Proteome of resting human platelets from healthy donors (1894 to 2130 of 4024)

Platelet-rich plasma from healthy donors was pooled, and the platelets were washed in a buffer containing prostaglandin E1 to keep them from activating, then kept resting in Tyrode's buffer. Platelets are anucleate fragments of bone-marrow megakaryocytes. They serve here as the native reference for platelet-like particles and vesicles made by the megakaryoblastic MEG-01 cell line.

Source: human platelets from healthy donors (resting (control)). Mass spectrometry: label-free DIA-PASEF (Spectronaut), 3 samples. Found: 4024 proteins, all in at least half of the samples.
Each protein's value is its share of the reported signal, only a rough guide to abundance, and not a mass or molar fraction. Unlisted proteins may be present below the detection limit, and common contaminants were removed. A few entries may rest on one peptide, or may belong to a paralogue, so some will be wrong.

SH3PXD2A | 43 ppm
CTBP1 | 43 ppm
PTTG1IP | 43 ppm
OTUD6B | 43 ppm
ABHD12 | 43 ppm
ANP32A | 43 ppm
HDAC6 | 43 ppm
COG7 | 43 ppm
ATP6V1D | 43 ppm
PDP1 | 43 ppm
PITRM1 | 43 ppm
FES | 43 ppm
CTSW | 43 ppm
CSNK2A2 | 43 ppm
KLC4 | 43 ppm
FXN | 43 ppm
MARK2 | 43 ppm
STX16 | 43 ppm
GALNT1 | 43 ppm
TTC9C | 42 ppm
JAGN1 | 42 ppm
GAK | 42 ppm
TMEM245 | 42 ppm
PAPSS2 | 42 ppm
USE1 | 42 ppm
RIPK1 | 42 ppm
UCHL3 | 42 ppm
DMAC2L | 42 ppm
VPS33B | 42 ppm
CNPY2 | 42 ppm
CSTB | 42 ppm
TRAPPC3 | 42 ppm
VPS41 | 42 ppm
RAB27A | 42 ppm
MPP7 | 42 ppm
KNTC1 | 42 ppm
KPNA1 | 42 ppm
OSBPL8 | 42 ppm
BABAM2 | 42 ppm
EIPR1 | 42 ppm
GSTM3 | 42 ppm
UBR1 | 42 ppm
HNRNPDL | 42 ppm
CAPN2 | 41 ppm
MADD | 41 ppm
SPCS3 | 41 ppm
SMYD3 | 41 ppm
LRCH4 | 41 ppm
RO60 | 41 ppm
C2CD5 | 41 ppm
CTNND1 | 41 ppm
VPS51 | 41 ppm
LRRC8D | 41 ppm
MAP1A | 41 ppm
MOB2 | 41 ppm
MTHFS | 41 ppm
TXNDC12 | 41 ppm
GALM | 41 ppm
EPB41L3 | 41 ppm
GSPT2 | 41 ppm
PAFAH1B3 | 41 ppm
AIMP1 | 41 ppm
EMC3 | 41 ppm
VIPAS39 | 41 ppm
RARRES2 | 41 ppm
PFDN1 | 41 ppm
ABLIM1 | 41 ppm
USP24 | 40 ppm
LYZ | 40 ppm
PIP4P1 | 40 ppm
OSGEP | 40 ppm
PCTP | 40 ppm
CARD19 | 40 ppm
PCNP | 40 ppm
CYTH2 | 40 ppm
MPI | 40 ppm
IDE | 40 ppm
SLC2A1 | 40 ppm
RMC1 | 40 ppm
ANKS1B | 40 ppm
CCN2 | 40 ppm
IKBKG | 40 ppm
CD40LG | 40 ppm
GALK2 | 40 ppm
TMX4 | 40 ppm
HIBCH | 40 ppm
EIF3M | 40 ppm
GSK3A | 40 ppm
ASMTL | 40 ppm
RRBP1 | 40 ppm
BCS1L | 40 ppm
MAN2B1 | 40 ppm
CSNK1G3 | 40 ppm
PPP2R5D | 40 ppm
NAMPT | 39 ppm
TGOLN2 | 39 ppm
EIF3D | 39 ppm
UBE2F | 39 ppm
SEC16A | 39 ppm
HGD | 39 ppm
CDK5 | 39 ppm
RIN3 | 39 ppm
SEC62 | 39 ppm
CTDSP1 | 39 ppm
CTNNB1 | 39 ppm
POTEI | 39 ppm
FAM91A1 | 39 ppm
SQSTM1 | 39 ppm
MINK1 | 39 ppm
RHOG | 39 ppm
MTOR | 39 ppm
FRYL | 39 ppm
UBXN4 | 39 ppm
RPLP0 | 39 ppm
SKIC2 | 39 ppm
PRKAB1 | 39 ppm
SEC61B | 39 ppm
HEXB | 39 ppm
COMMD1 | 39 ppm
SCFD2 | 39 ppm
PIN1 | 39 ppm
MTMR14 | 39 ppm
LCMT1 | 39 ppm
ALG11 | 39 ppm
CNK3/IPCEF1/IPCEF1 | 39 ppm
ACAA1 | 39 ppm
DYNC1I2 | 38 ppm
APOOL | 38 ppm
AFAP1 | 38 ppm
BCAP29 | 38 ppm
UBAP1 | 38 ppm
LGALS8 | 38 ppm
PARVG | 38 ppm
PPP4R1 | 38 ppm
ATP6AP1 | 38 ppm
SFT2D2 | 38 ppm
LAMA4 | 38 ppm
TTYH3 | 38 ppm
IKBKB | 38 ppm
DPP9 | 38 ppm
GSDMD | 38 ppm
CSRP3 | 38 ppm
RAB9A | 38 ppm
AGK | 38 ppm
MFSD6 | 38 ppm
LAMB1 | 38 ppm
COPS8 | 38 ppm
GPD1L | 38 ppm
GRK5 | 38 ppm
EFNB1 | 38 ppm
SLC25A6 | 38 ppm
MMAB | 38 ppm
ABCB7 | 38 ppm
PSMB10 | 38 ppm
CCDC47 | 38 ppm
SORD | 38 ppm
PPM1L | 38 ppm
MICU1 | 38 ppm
PNPO | 37 ppm
GMIP | 37 ppm
PIP5K1C | 37 ppm
SLC35E1 | 37 ppm
SNX5 | 37 ppm
STAM | 37 ppm
IGKV2D-29 | 37 ppm
RAB2B | 37 ppm
PTK2B | 37 ppm
ASPH | 37 ppm
C7orf25 | 37 ppm
IDH3B | 37 ppm
LAGE3 | 37 ppm
TSNAX | 37 ppm
PRMT1 | 37 ppm
DOCK7 | 37 ppm
MTCH1 | 37 ppm
AKT1 | 37 ppm
NDUFS5 | 37 ppm
CHMP1A | 37 ppm
BRK1 | 36 ppm
PMPCA | 36 ppm
MFSD1 | 36 ppm
DOCK11 | 36 ppm
RBPMS2 | 36 ppm
CCR4 | 36 ppm
MCCC2 | 36 ppm
F8A1 | 36 ppm
MTHFR | 36 ppm
SLC25A4 | 36 ppm
HTRA2 | 36 ppm
REPS1 | 36 ppm
APOA4 | 36 ppm
DNAJC11 | 36 ppm
PARD3 | 36 ppm
CCDC22 | 36 ppm
HDLBP | 36 ppm
LARS1 | 36 ppm
UAP1L1 | 36 ppm
ERLIN2 | 36 ppm
PDXDC1 | 36 ppm
SEC13 | 36 ppm
GRPEL1 | 36 ppm
CDK2 | 36 ppm
PBDC1 | 36 ppm
TRAP1 | 36 ppm
EIF3K | 36 ppm
ELAVL1 | 36 ppm
SLC35B4 | 36 ppm
DDX19A | 36 ppm
LCLAT1 | 36 ppm
WNK1 | 36 ppm
KPNA3 | 36 ppm
TMEM123 | 36 ppm
TRAPPC2L | 36 ppm
BPNT1 | 35 ppm
VAV3 | 35 ppm
STOML2 | 35 ppm
PEX14 | 35 ppm
HINT1 | 35 ppm
UQCR10 | 35 ppm
GFPT1 | 35 ppm
NDUFB6 | 35 ppm
CUL4B | 35 ppm
BASP1 | 35 ppm
MTAP | 35 ppm
HPS1 | 35 ppm
SCRN1 | 35 ppm
PIK3CB | 35 ppm
COMT | 35 ppm
LGALS3BP | 35 ppm
TBC1D9B | 35 ppm
L2HGDH | 35 ppm
C11orf54 | 35 ppm
RAD23A | 35 ppm
NDUFS4 | 35 ppm
TRAF6 | 35 ppm
SURF1 | 35 ppm
NDUFA2 | 35 ppm